**I79_014791, Large ribosomal subunit protein uL11, Cricetulus griseus**

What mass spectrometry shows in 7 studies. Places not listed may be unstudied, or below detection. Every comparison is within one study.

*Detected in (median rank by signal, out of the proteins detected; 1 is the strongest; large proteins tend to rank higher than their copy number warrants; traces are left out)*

CHO-K1 cells  #270 of 3700 (4 studies, 66 to 790)
CHO-K1GS cells  #480 of 4700 (1 study)

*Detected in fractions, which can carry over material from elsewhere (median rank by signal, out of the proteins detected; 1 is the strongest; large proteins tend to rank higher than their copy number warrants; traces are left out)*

CHO cells, subcellular fractions pooled  #110 of 4600 (1 study)
CHO cells, culture medium  #280 of 1400 (1 study)

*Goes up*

late death phase vs logarithmic phase [CHO-K1 suspension cells from bioreactor cultures]: 13x (n=2)